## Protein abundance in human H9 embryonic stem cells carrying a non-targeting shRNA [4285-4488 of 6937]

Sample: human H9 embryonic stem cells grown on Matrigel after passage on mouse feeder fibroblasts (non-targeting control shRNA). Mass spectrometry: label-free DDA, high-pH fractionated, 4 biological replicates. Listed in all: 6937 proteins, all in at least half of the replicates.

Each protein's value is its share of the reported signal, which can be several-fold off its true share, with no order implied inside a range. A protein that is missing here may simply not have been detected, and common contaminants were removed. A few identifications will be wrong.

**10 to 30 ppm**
Abhd17b
ACP2
ACSL1
Actr1b
ACYP1
AGMAT
AHCYL2
AHDC1
AKT2
ALKBH4
ANGEL2
APC
ARHGEF12
ARL15
ARL8A
ASPM
ATF7
ATP2B1
AVEN
BAG3
BAIAP2L1
BCAT2
BCKDHB
BRCA1
C1orf198
C1orf226
C8orf33
Camk2d
CCDC50
CDK17
CDK4
CDK5RAP1
CDK5RAP2
CENPE
CHPF
CHRAC1
Cks1b
COMT
COQ9
COX20
DCAF11
DCK
DDX46
DECR2
DERPC
Desi2
DHX35
DHX40
DIP2B
DPY19L3
DUSP23
ECD
EEFSEC
ELP4
EMC2
ERCC5
ETV6
FABP3
FAH
FAM111B
FAM184B
FAT3
FNBP1
FSD1
GCAT
GLT8D1
GMEB1
GMPPB
GPAT4
GPRC5B
GUSB
GYS1
HAUS5
Hdac3
HEBP1
HECTD3
HMGCL
ICAM3
INTS12
ITGA5
JMJD6
KAT2A
KCTD15
KIF1C
KIRREL1
KLC4
KNL1
LDLR
LRATD2
LRCH2
LSM1
MAP2K3
MAP2K7
Maz
MBD1
MED20
MED25
MED27
MED6
MEN1
MICOS13
MLLT1
MRPL2
MRPL30
MRPS6
MTIF3
MTMR9
NAPRT
NAV2
NDUFB1
NIPSNAP3A
NR6A1
PAAF1
PAFAH2
PCBD1
Pdk2
PEF1
PHKA2
Pip4k2b
PITPNC1
PLA2G15
PLPBP
PLTP
PLXDC2
POLE
POLR3D
POMP
PPP1R2/PPP1R2B
PPP1R9A
Ppp3r1
PRUNE1
PTPMT1
RAB21
RAB33B
RALGPS2
RAPGEF2
RAVER2
RESF1
RIMOC1
RIPK1
RNF126
RPP25
RPTOR
RSAD1
RTL8C/RTL8B
RWDD1
SECISBP2
Septin3
SFN
SFRP1
SFT2D3
SIGMAR1
SLAIN2
SLC25A19
SLC39A11
SMARCAL1
SMG1
SNX18
SP1
SPC24
SPC25
SRSF4
SS18
TAF2
TAF9B
TAOK1
TBPL1
TCF25
TDRP
Thap11
THG1L
TMED5
TMEM126B
TMSB15B/TMSB15A
TNFRSF8
TNRC6B
TRAM1
TRIM59
TRIP4
TUBGCP4
Ube2a
UBTD1/UBTD2
UFC1
USP25
VAV3
VIPAS39
VMA22
VPS28
VPS50
VPS52
WASHC2A
WDR11
WDR55
WDR59
WRAP53
WWP2
ZBTB3
ZBTB9
ZFYVE26
ZNF292
ZNF384
ZNF512B
ZNF589
ZNG1A/ZNG1B/ZNG1E/…